Title: PF3D7_0501600 Rhoptry-associated protein 2 in Plasmodium falciparum

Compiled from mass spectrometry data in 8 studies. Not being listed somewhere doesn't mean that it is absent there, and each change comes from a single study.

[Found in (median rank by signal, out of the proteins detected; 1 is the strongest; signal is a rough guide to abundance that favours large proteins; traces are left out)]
  cultured cells (Plasmodium falciparum with Homo sapiens) [#27 of 2500 (1 study)]
  cultured cells [#100 of 3500 (3 studies, 25 to 270)]
  gametocytes [#120 of 4300 (1 study)]
  asexual blood stage (Plasmodium falciparum with Homo sapiens) [#290 of 5900 (1 study)]
  stage V gametocytes [#1100 of 2300 (1 study)]

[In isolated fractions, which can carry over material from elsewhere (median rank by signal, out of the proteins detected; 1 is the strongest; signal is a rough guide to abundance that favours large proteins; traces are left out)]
  gametocytes, 25-35% sucrose fraction [#100 of 1600 (1 study)]
  gametocytes, 35-45% sucrose fraction [#150 of 1700 (1 study)]
  gametocytes, 45-60% sucrose fraction [#180 of 1700 (1 study)]

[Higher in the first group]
  DPL deletion vs wild type, day 9 [Plasmodium falciparum IGP2 gametocytes in cultured human red blood cells]: 1.6x (n=4)

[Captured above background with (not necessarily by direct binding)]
  probe 1590 pull-down vs DMSO control [probe pull-downs from saponin-freed Plasmodium falciparum 3D7 blood-stage parasites]: quantified only in probe 1590 (n=3)
  probe 1591 pull-down vs DMSO control [probe pull-downs from saponin-freed Plasmodium falciparum 3D7 blood-stage parasites]: quantified only in probe 1591 (n=3)